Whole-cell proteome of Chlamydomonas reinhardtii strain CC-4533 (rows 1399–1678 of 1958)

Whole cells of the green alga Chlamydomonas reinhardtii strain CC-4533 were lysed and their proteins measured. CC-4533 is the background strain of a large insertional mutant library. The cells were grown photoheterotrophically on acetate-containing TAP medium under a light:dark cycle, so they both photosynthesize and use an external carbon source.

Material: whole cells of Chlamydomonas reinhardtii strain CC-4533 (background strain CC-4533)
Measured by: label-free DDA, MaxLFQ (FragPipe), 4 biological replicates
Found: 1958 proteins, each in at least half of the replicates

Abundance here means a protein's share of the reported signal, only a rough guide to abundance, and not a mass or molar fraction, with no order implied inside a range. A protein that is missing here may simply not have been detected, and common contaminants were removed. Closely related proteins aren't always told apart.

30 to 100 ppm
AP2S2 (Sigma2-Adaptin aka Cre07.g324600.t1.2) [CHLRE_07g324600v5]; ARS10 (Arylsulfatase) [CHLRE_04g226050v5]; ATS2 (ATP-sulfurylase aka Cre02.g107450_4532.1) [CHLRE_02g107450v5]; CAL1 (Calpain family cysteine protease) [CHLRE_03g200050v5]; CCS5 (Thioredoxin-like protein similar to Arabidopsis HCF164 aka Cre17.g702150.t1.2) [Cre17.g702150_4532.1]; CEP2 (Cysteine endopeptidase aka Cre05.g247851.t1.1) [CHLRE_05g247851v5]; CGLD9 (Conserved in the Green Lineage and Diatoms) [CHLRE_13g569250v5]; CHLRE_01g014050v5 (C3H1-type domain-containing protein); CHLRE_01g015600v5 (TOG domain-containing protein); CHLRE_01g016528v5 (Probable bifunctional methylthioribulose-1-phosphate dehydratase/enolase-phosphatase E1); CHLRE_01g023787v5 (Soluble ABC-F domain containing protein propably cytosolic); CHLRE_01g034950v5 (ABC transporter domain-containing protein); CHLRE_02g087600v5 (SNF2-related DNA/RNA helicase aka Cre02.g087600.t1.1); CHLRE_02g103000v5 (DNA methylase in the FkbM family); CHLRE_02g111800v5 (Uncharacterized protein); CHLRE_02g144005v5 (Uncharacterized protein); CHLRE_03g145507v5 (Uncharacterized protein); CHLRE_03g153450v5 (Uncharacterized protein); CHLRE_03g156200v5 (C-type lectin domain-containing protein); CHLRE_03g167250v5 (Uncharacterized protein); CHLRE_04g225350v5 (GYF domain-containing protein); CHLRE_05g230850v5 (Uncharacterized protein).
CHLRE_05g234651v5 (Glucose-6-phosphate 1-epimerase); CHLRE_05g242350v5 (Putative calcium-transporting ATPase endoplasmic reticulum-type aka Cre05.g242350.t1.2); CHLRE_06g257850v5 (Phosphoprotein phosphatase 2C-related); CHLRE_06g267500v5 (Proteasome subunit beta type-3); CHLRE_06g278098v5 (Methylcrotonoyl-CoA carboxylase alpha subunit); CHLRE_06g307600v5 (Nucleosome assembly protein aka Cre06.g307600.t1.2); CHLRE_06g308950v5 (Reticulon-like protein); CHLRE_07g330300v5 (RRM domain-containing protein); CHLRE_07g347100v5 (Putative sugar epimerase aka Cre07.g347100_4532.1); CHLRE_07g352800v5 (tRNA ligase phosphodiesterase domain-containing protein); CHLRE_08g364100v5 (Uncharacterized protein); CHLRE_08g370601v5 (Uncharacterized protein); CHLRE_08g381702v5 (Succinate-semialdehyde dehydrogenase, mitochondrial); CHLRE_09g408851v5 (Uncharacterized protein); CHLRE_10g425950v5 (YbaK/aminoacyl-tRNA synthetase-associated domain-containing protein); CHLRE_12g484150v5 (Uncharacterized protein); CHLRE_12g494100v5 (Pre-mRNA splicing factor aka Cre12.g494100_4532.1); CHLRE_12g501050v5 (Aldehyde/histidinol dehydrogenase); CHLRE_12g503350v5 (Plastid lipid-associated protein/fibrillin conserved domain-containing protein); CHLRE_12g508050v5 (ARID domain-containing protein); CHLRE_12g508250v5 (USP domain-containing protein); CHLRE_12g548000v5 (BP28 C-terminal domain-containing protein).
CHLRE_13g584200v5 (Glutaredoxin-like protein aka Cre13.g584200.t1.2); CHLRE_14g628100v5 (Putative hnRNP splicing factor aka Cre14.g628100_4532.1); CHLRE_14g630400v5 (NADP-dependent oxidoreductase domain-containing protein); CHLRE_16g679600v5 (U2A'/phosphoprotein 32 family A C-terminal domain-containing protein); CHLRE_16g683793v5 (Pescadillo homolog); CHLRE_16g684750v5 (NADP-dependent oxidoreductase domain-containing protein); CHLRE_16g685400v5 (Short-chain dehydrogenase/reductase aka Cre16.g685400.t1.2); CHLRE_17g728100v5 (Peptidase M20 dimerisation domain-containing protein); CHLRE_17g731850v5 (Short-chain dehydrogenase/reductase); CHLRE_19g751197v5 (Uncharacterized protein); CNX1E (Molybdenum cofactor biosynthesis protein aka Cre10.g451400.t1.1) [CHLRE_10g451400v5]; COP5 (Chlamoypsin 5) [CHLRE_02g074150v5]; Cre14.g801644_4532.1 (__uncharacterized protein__); DHC15 (Flagellar outer arm dynein heavy chain gamma) [CHLRE_11g476050v5]; DNJ6 (DnaJ-like protein) [CHLRE_06g260350v5]; EFH7 (EF-hand Calcium binding protein aka Cre12.g499350_4532.1) [CHLRE_12g499350v5]; EIF5B1 (Eukaryotic initiation factor eIF-5B aka Cre02.g078100.t1.1) [CHLRE_02g078100v5]; FAP106 (Flagellar Associated Protein 106 aka Cre09.g393954_4532.1) [CHLRE_09g393954v5]; FAP35 (Flagellar Associated Protein 35 aka Cre16.g657650_4532.1) [CHLRE_16g657650v5]; FAP37 (Flagellar Associated Protein 37 aka Cre17.g747297.t1.1) [CHLRE_17g747297v5]; FAP52 (Flagellar Associated Protein 52 aka Cre12.g489750_4532.1) [CHLRE_12g489750v5]; FKB16A (Peptidyl-prolyl cis-trans isomerase FKBP-type aka Cre07.g315700_4532.1) [CHLRE_07g315700v5].
FZL1 (Plastid-localized aka Cre14.g616600.t1.2) [CHLRE_14g616600v5]; GSTS1 (Glutathione S-transferase aka Cre16.g688550.t1.2) [CHLRE_16g688550v5]; GTR26 (Dolichyl-diphosphooligosaccharide-protein glycosyltransferase) [CHLRE_14g614100v5]; GWD1 (Alpha-glucan water dikinase 1 aka Cre07.g319300.t1.1) [CHLRE_07g319300v5]; HCD2 (-3-hydroxyacyl-CoA dehydrogenase aka Cre12.g534350.t1.2) [CHLRE_12g534350v5]; HEL25 (DEAD/DEAH box helicase) [CHLRE_05g238900v5]; HSP33 (Heat shock protein 33) [CHLRE_17g715000v5]; icreI (DNA endonuclease I-CreI) [CreCp.g802284_4532.1]; IFT74 (Intraflagellar transport protein 74) [Q6RCE1]; INFB (Putative bacterial/organellar initiation factor 2 (IF-2)) [CHLRE_07g341850v5]; KIN13A (Kinesin motor protein aka Cre09.g386700_4532.1) [CHLRE_09g386700v5]; NAR1B (Inorganic carbon channel localized at chloroplast membrane aka Cre06.g309000_4532.1) [Cre06.g309000.t1.2]; NOT1 (Component of CCR4-NOT transcriptional regulator complex aka Cre14.g632950.t1.2) [CHLRE_14g632950v5]; NTRC1 (NADPH-dependent thioredoxin reductase) [CHLRE_01g054150v5]; NUO21 (NADH:ubiquinone oxidoreductase subunit aka Cre06.g267200.t1.2) [CHLRE_06g267200v5]; PDF1B (Peptide deformylase) [CHLRE_01g039750v5]; PFP3 (Prefoldin molecular chaperone subunit 1-related protein aka Cre09.g405400.t1.2) [CHLRE_09g405400v5]; PKS3 (Type III polyketide synthase) [CHLRE_17g722150v5]; PPR13 (PentatricoPeptide Repeat protein) [CHLRE_12g497350v5]; PRP8 (Splicing factor component of the U5 snRNP and of the spliceosome aka Cre01.g016050.t1.2) [CHLRE_01g016050v5]; rpoC2 (RNA polymerase beta-- chain) [CreCp.g802311_4532.1]; RSP3 (Flagellar radial spoke protein 3) [P12759].
RSP7 (Radial Spoke Protein 7 aka Cre07.g347050_4532.1) [CHLRE_07g347050v5]; RTN1 (related to reticulon aka Cre16.g689087_4532.1) [CHLRE_16g689087v5]; SNRK2F (Conserved Ser/Thr Protein Kinase aka Cre11.g481000_4532.1) [CHLRE_11g481000v5]; SNRK2G (Uncharacterized protein) [CHLRE_06g292700v5]; SRS10 (Serine/arginine-rich pre-mRNA splicing factor aka Cre16.g674250_4532.1) [CHLRE_16g674250v5]; TEF21 (Phosphoinositide phosphatase aka Cre09.g388750_4532.1) [CHLRE_09g388750v5]; TIM50 (Mitochondrial inner membrane translocase aka Cre12.g505950.t1.2) [CHLRE_12g505950v5]; TMU2 (tRNA (uracil-5)-methyltransferase aka Cre02.g101950.t1.2) [CHLRE_02g101950v5]; TPR6 (Tetratricopeptide-repeat protein protein aka Cre02.g106850_4532.1) [CHLRE_02g106850v5]; VPS45 (SM/Sec1-family protein) [CHLRE_07g333950v5].

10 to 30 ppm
ACX1 (Acyl-CoA oxidase/dehydrogenase aka Cre16.g689050.t1.1) [CHLRE_16g689050v5]; AGO2 (Argonaute-like protein) [CHLRE_04g214250v5]; ARG9 (Acetylornithine aminotransferase aka Cre06.g278163.t1.1) [Cre06.g278163_4532.1]; ATP1B (Mitochondrial F1F0 ATP synthase alpha subunit aka Cre10.g419050_4532.1) [CHLRE_10g419050v5]; ATPVA3 (Vacuolar ATP synthase subunit A) [CHLRE_04g220350v5]; CCD1 (related to carotenoid 9 10-9- 10- cleavage dioxygenase aka Cre03.g149650_4532.1) [CHLRE_03g149650v5]; CCPP5 (Co-chaperone protein p5 of HSP90 aka Cre07.g326800.t1.1) [CHLRE_07g326800v5]; CGL37 (conserved protein related to shikimate kinase) [CHLRE_16g659850v5]; CGLD36 (-5-methyl thioribose kinase-related protein) [CHLRE_16g673550v5]; CHLRE_01g012350v5 (Uncharacterized protein); CHLRE_01g016556v5 (Casein kinase II subunit beta); CHLRE_01g020950v5 (Ribosome biogenesis regulatory protein); CHLRE_01g028101v5 (Uncharacterized protein); CHLRE_01g038850v5 (Uncharacterized protein); CHLRE_01g051000v5 (Protein-/Histone-arginine N-methyltransferase aka Cre01.g051000.t1.1); CHLRE_02g073900v5 (Uncharacterized protein); CHLRE_02g074650v5 (ACB domain-containing protein); CHLRE_02g078507v5 (Uncharacterized protein).
CHLRE_02g079400v5 (Uncharacterized protein); CHLRE_02g086600v5 (Uncharacterized protein); CHLRE_02g087150v5 (Uncharacterized protein); CHLRE_02g088700v5 (U1-type domain-containing protein); CHLRE_02g104650v5 (RRM domain-containing protein); CHLRE_02g143650v5 (Uncharacterized protein); CHLRE_03g162550v5 (methylthioadenosine nucleosidase); CHLRE_03g177350v5 (Uncharacterized protein); CHLRE_03g192850v5 (RNA cytidine acetyltransferase); CHLRE_03g193700v5 (AB hydrolase-1 domain-containing protein); CHLRE_03g199150v5 (NAD dependent epimerase/dehydratase aka Cre03.g199150_4532.1); CHLRE_03g207825v5 (Translation initiation factor eIF2B subunit gamma); CHLRE_05g232002v5 (acyl-CoA oxidase/dehydrogenase superfamily protein); CHLRE_05g241650v5 (acylaminoacyl-peptidase); CHLRE_05g243451v5 (Maf-like protein); CHLRE_05g244800v5 (Protein with predicted nucleoside-diphosphate-sugar epimerase activity aka Cre05.g244800_4532.1); CHLRE_06g252850v5 (Uncharacterized protein); CHLRE_06g260950v5 (Uncharacterized protein).
CHLRE_06g271700v5 (Metallopeptidase M20 family protein); CHLRE_06g278175v5 (Uncharacterized protein); CHLRE_06g290350v5 (Uncharacterized protein); CHLRE_06g296500v5 (Uncharacterized protein); CHLRE_06g300750v5 (Intron-binding protein aquarius); CHLRE_06g301350v5 (Protein kinase domain-containing protein); CHLRE_07g345500v5 (Uncharacterized protein); CHLRE_07g356850v5 (UspA domain-containing protein); CHLRE_08g365600v5 (Phosphomethylpyrimidine kinase); CHLRE_08g368500v5 (Uncharacterized protein); CHLRE_08g372800v5 (Nuclear pre-mRNA splicing factor involved in polyadenylation CPSF family aka Cre08.g372800.t1.1); CHLRE_08g374800v5 (tRNA (guanine-N(7)-)-methyltransferase non-catalytic subunit); CHLRE_08g375550v5 (Methyltransferase type 11 domain-containing protein); CHLRE_09g386756v5 (Methyltransferase FkbM domain-containing protein); CHLRE_09g388500v5 (Rubisco LSMT substrate-binding domain-containing protein); CHLRE_09g390986v5 (Aminoacyl-transfer RNA synthetases class-II family profile domain-containing protein); CHLRE_09g394399v5 (Sas10 C-terminal domain-containing protein); CHLRE_09g400050v5 (Uncharacterized protein).
CHLRE_09g409850v5 (Uncharacterized protein); CHLRE_09g413750v5 (Putative aminotransferase aka Cre09.g413750_4532.1); CHLRE_10g418450v5 (Uncharacterized protein); CHLRE_10g443550v5 (protein-serine/threonine phosphatase); CHLRE_10g456750v5 (dehydroascorbate reductase); CHLRE_10g461900v5 (Aldo/keto reductase aka Cre10.g461900.t1.2); CHLRE_11g468377v5 (Uncharacterized protein); CHLRE_11g469150v5 (Uncharacterized protein); CHLRE_12g502200v5 (Translation initiation factor eIF2B subunit epsilon); CHLRE_12g503500v5 (Similar to Golgi apparatus protein 1 aka Cre12.g503500_4532.1); CHLRE_12g518900v5 (Aldo/keto reductase aka Cre12.g518900_4532.1); CHLRE_12g524400v5 (HP domain-containing protein); CHLRE_12g533050v5 (CP-type G domain-containing protein); CHLRE_12g537550v5 (Uncharacterized protein); CHLRE_12g546700v5 (RRM domain-containing protein); CHLRE_12g551050v5 (Nucleoplasmin-like domain-containing protein); CHLRE_12g559450v5 (C2 domain-containing protein); CHLRE_13g571700v5 (Calcium-dependent protein kinase).
CHLRE_13g579950v5 (ER membrane protein complex subunit 2); CHLRE_13g584850v5 (Uncharacterized protein); CHLRE_13g586050v5 (Thioredoxin domain-containing protein); CHLRE_13g586350v5 (Photolyase/cryptochrome alpha/beta domain-containing protein); CHLRE_13g602350v5 (indole-3-glycerol-phosphate synthase); CHLRE_14g611850v5 (Transmembrane 9 superfamily member); CHLRE_15g640250v5 (60S ribosomal export protein NMD3); CHLRE_16g659150v5 (RRM domain-containing protein); CHLRE_16g669525v5 (ABC transporter domain-containing protein); CHLRE_16g672050v5 (NAD(P)-binding domain-containing protein); CHLRE_16g676550v5 (Uncharacterized protein); CHLRE_16g687518v5 (Translation initiation factor eIF2B subunit alpha); CHLRE_16g688302v5 (Uncharacterized protein); CHLRE_17g720950v5 (-3-oxo-5-alpha-steroid 4-dehydrogenase family protein aka Cre17.g720950_4532.1); CHLRE_19g750847v5 (Band 7 domain-containing protein); CP12 (Small protein associating with GAPDH and PRK) [CHLRE_08g380250v5]; CPLD26 (conserved expressed protein related to pyridoxamine 5- phosphate oxidase) [CHLRE_02g095100v5]; CPLD58 (Conserved in the Plant Lineage and Diatoms) [CHLRE_06g261500v5].
CRD1 (Magnesium-protoporphyrin IX monomethyl ester [oxidative] cyclase 1, chloroplastic) [Q9LD46]; Cre01.g800000_4532.1 (__uncharacterized protein__); Cre02.g800236_4532.1 (__uncharacterized protein__); Cre05.g800511_4532.1 (__uncharacterized protein__); Cre12.g507558_4532.1 (__uncharacterized protein__ aka Cre11.g467717.t1.1); Cre15.g801835_4532.1 (__uncharacterized protein__); CVDE1 (Chlorophycean Violaxanthin De-epoxidase aka Cre04.g221550.t1.2) [CHLRE_04g221550v5]; CYB1 (Cytochrome b5 flavohemoprotein aka Cre16.g659350_4532.1) [CHLRE_16g659350v5]; CYN23b (conserved expressed protein cyclophilin type) [CHLRE_06g292500v5]; DAL1 (Allantoinase aka Cre13.g592050_4532.5) [CHLRE_13g592050v5]; DHC1B (Cytoplasmic Dynein 1b Heavy Chain) [CHLRE_06g250300v5]; DLR2 (Roadblock/LC7 Family Light Chain aka Cre12.g546400.t1.2) [CHLRE_12g546400v5]; DPE2 (alpha-1 4-glucanotransferase aka Cre02.g095126_4532.1) [CHLRE_02g095126v5]; DPR1 (dihydropicolinate (DAP) reductase) [CHLRE_16g656300v5]; DRP3 (Dynamin-related GTPase aka Cre17.g724150_4532.1) [CHLRE_17g724150v5]; EIF5B2 (Eukaryotic translation initiation factor 5 aka Cre06.g251600.t1.2) [Cre06.g251600_4532.1]; EZY14 (UMAMIT (Usually Multiple Acids Move In and Out Transporters) type transporter) [Cre08.g382350_4532.1]; FAP154 (PAS Sensory Domain Flagellar Associated Protein 154) [CHLRE_08g362100v5].
FAP165 (Flagellar Associated Protein 165) [CHLRE_03g211521v5]; FAP23 (Cobalamin adenosyltransferase aka Cre01.g005850_4532.1) [CHLRE_01g005850v5]; FAP235 (Flagellar Associated Protein 235) [CHLRE_01g025350v5]; FAP31 (TPR-Repeat Flagellar Associated Protein 31) [CHLRE_12g495250v5]; FAP352 (Flagellar Associated Protein 352 aka Cre13.g607300_4532.1) [CHLRE_13g607300v5]; FEA2 (Fe-assimilation protein aka Cre12.g546600.t1.1) [CHLRE_12g546600v5]; FHL1 (FtsH-like ATPase) [CHLRE_03g201100v5]; FLVB1 (Thylakoid flavodiiron protein aka Cre16.g691800.t1.1) [CHLRE_16g691800v5]; FRK2 (Fructokinase aka Cre13.g561850_4532.1) [CHLRE_13g561850v5]; FTSH4 (FtsH-like ATPase/metalloprotease aka Cre13.g568400.t1.2) [CHLRE_13g568400v5]; GCH2 (Putative GTP cyclohydrolase) [CHLRE_09g393900v5]; GDH1 (Glutamate dehydrogenase aka Cre09.g388800.t1.2) [Cre09.g388800_4532.1]; GLC2B (Glucosidase IIb aka Cre17.g725350_4532.1) [CHLRE_17g725350v5]; GLD2 (Glucose-6-phosphate dehydrogenase) [CHLRE_08g378150v5]; GLK1 (Glucokinase) [CHLRE_01g032700v5]; GRX1 (Glutaredoxin CPYC type) [CHLRE_12g513750v5]; HEL44 (DEAD/DEAH box helicase aka Cre10.g420900_4532.2) [CHLRE_10g420900v5]; HIS5 (Histidinol phosphate aminotransferase) [CHLRE_16g672385v5].
HTB31 (Histone H2B aka Cre17.g713450_4532.1) [CHLRE_17g713450v5]; HXK1 (Hexokinase) [CHLRE_02g117500v5]; IFT121 (Intraflagellar Transport Protein 121 aka Cre11.g475000_4532.1) [CHLRE_11g475000v5]; IFT122 (Intraflagellar Transport Protein aka Cre01.g065822.t1.1) [Cre01.g065822_4532.1]; LCI19 (Gamma hydroxybutyrate dehydrogenase aka Cre11.g467617_4532.1) [CHLRE_11g467617v5]; LPA3 (Low Photosystem II Accumulation 3) [CHLRE_03g184550v5]; LPT1 (Lysolipid Acyltransferase 1 aka Cre12.g537641.t1.1) [CHLRE_12g537641v5]; LZTFL1 (Leucine Zipper Transcription Factor Like 1) [Cre06.g252000_4532.1]; MAP1A (Methionine aminopeptidase aka Cre06.g279750_4532.1) [CHLRE_06g279750v5]; MAPK8 (Mitogen-Activated Protein Kinase aka Cre01.g010000.t1.2) [Cre01.g010000_4532.1]; MIP1 (Aquaporin aka Cre12.g549300_4532.1) [CHLRE_12g549300v5]; MME1 (Malate dehydrogenase 1 decarboxylating) [CHLRE_06g268750v5]; MSRA3 (Peptide methionine-S-sulfoxide reductase) [CHLRE_08g380300v5]; MSRA4 (Peptide methionine-S-sulfoxide reductase msrA-type aka Cre01.g012150.t1.2) [CHLRE_01g012150v5]; MYG1 (MYG1/GAMM1-like protein) [CHLRE_02g118900v5]; MYO1 (Myosin heavy chain class XI aka Cre16.g658650_4532.1) [CHLRE_16g658650v5]; NIC7 (Quinolinate synthetase A) [CHLRE_06g251450v5]; NRX1 (Nucleoredoxin 1 aka Cre02.g094100.t1.2) [CHLRE_02g094100v5].
NSG11 (Cofilin/tropomyosin-type actin-binding protein aka Cre07.g339050_4532.1) [CHLRE_07g339050v5]; NUO17 (NADH:ubiquinone oxidoreductase 17 kDa subunit aka Cre05.g240800.t1.2) [CHLRE_05g240800v5]; NUOA7 (Uncharacterized protein) [CHLRE_12g484700v5]; NUOP1 (NADH:ubiquinone oxidoreductase 10 kDa subunit aka Cre13.g571150_4532.1) [CHLRE_13g571150v5]; OASTL1 (O-acetylserine (Thiol)-lyase/cysteine synthase 1) [CHLRE_08g367600v5]; OTU1 (OTU-like cysteine protease aka Cre01.g028550_4532.1) [CHLRE_01g028550v5]; PF16 (Central pair associated protein aka Cre09.g394251.t1.1) [CHLRE_09g394251v5]; PFK1 (Phosphofructokinase aka Cre06.g262900.t1.2) [CHLRE_06g262900v5]; PGD1 (D-3-phosphoglycerate dehydrogenase aka Cre07.g344600.t1.2) [CHLRE_07g344600v5]; PHT7 (Sodium-dependent phosphate transporter major facilitator superfamily) [CHLRE_16g663600v5]; PMK (inositol-tetrakisphosphate 5-kinase aka Cre12.g555450_4532.1) [CHLRE_12g555450v5]; PSBP2 (PsbP-like protein of thylakoid lumen aka Cre16.g678851.t1.1) [CHLRE_16g678851v5]; PTOX2 (Plastid terminal oxidase aka Cre03.g172500_4532.1) [CHLRE_03g172500v5]; PUF1 (Puf protein aka Cre12.g528950.t1.1) [CHLRE_12g528950v5]; PYM1 (Partner of Y14/RBM8A-MAGOH aka Cre06.g279250_4532.1) [CHLRE_06g279250v5]; PYR4 (Dihydroorotase dehydrogenase aka Cre03.g199423.t1.1) [CHLRE_03g199423v5]; RPT6 (-26S proteasome regulatory subunit aka Cre04.g216600.t1.2) [CHLRE_04g216600v5]; RRA2 (Reduced residual arabinose 2 aka Cre06.g288500.t1.2) [CHLRE_06g288500v5].
RSP1 (Flagellar radial spoke protein 1) [Q27YU0]; RSP2 (Flagellar radial spoke protein 2) [Q6UBQ3]; RSP5 (Radial Spoke Protein 5 aka Cre12.g544000.t1.2) [CHLRE_12g544000v5]; SABC (Chloroplast sulfate transporter) [CHLRE_06g273750v5]; SEC12 (regulator of COP-II vesicle coat aka Cre03.g170350_4532.1) [CHLRE_03g170350v5]; SNF1 (SNF1-related kinase) [CHLRE_04g211600v5]; SNRKBG1 (regulatory subunit beta-gamma of snRK1 complex in Chlamydomonas) [CHLRE_12g484350v5]; SOUL3 (SOUL heme-binding protein) [CHLRE_16g666550v5]; SRP54 (-54kDa Subunit of the Signal Recognition Particle) [CHLRE_13g569200v5]; SRP72 (Subunit of the Signal Recognition Particle aka Cre03.g182500_4532.1) [CHLRE_03g182500v5]; SRS2 (Serine/arginine-rich pre-mRNA splicing factor aka Cre01.g038650.t1.2) [CHLRE_01g038650v5]; SYK1 (Putative organellar lysyl-tRNA synthetase tRNA synthetase class II (D K and N) family protein aka Cre06.g296250.t1.1) [CHLRE_06g296250v5]; SYP6 (Early endosomal Qc-SNARE protein Syx6/Tlg1/Syntaxin 6-family (Qc.III.b) aka Cre06.g290100.t1.2) [CHLRE_06g290100v5]; TDR1 (Tropine dehydrogenase/reductase aka Cre16.g682100_4532.1) [CHLRE_16g682100v5]; TGD2 (Trigalactosyldiacylglycerol 2) [CHLRE_16g694400v5]; THI10 (Hydroxyethylthiazole kinase) [Cre06.g255350.t1.2]; TIM44 (Mitochondrial inner membrane translocase subunit aka Cre16.g660800.t1.2) [CHLRE_16g660800v5]; TSA2 (Alanyl-tRNA-synthetase) [CHLRE_08g368900v5].
TSG2 (Glycyl-tRNA synthetase aka Cre10.g433000.t1.1) [CHLRE_10g433000v5]; TSV1 (Valyl-tRNA synthetase) [CHLRE_07g350500v5].